Title: GPT – alanine transaminase in Equus caballus

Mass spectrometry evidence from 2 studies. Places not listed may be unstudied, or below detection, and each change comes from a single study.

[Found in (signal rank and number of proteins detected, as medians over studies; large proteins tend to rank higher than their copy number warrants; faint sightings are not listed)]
* right atrium: #1000 of 3000 (1 study)
* left ventricle: #1400 of 3600 (2 studies, 470 to 2300)
* left atrium: #1900 of 3800 (2 studies, 1200 to 2700)
* right ventricle: #2500 of 4600 (1 study)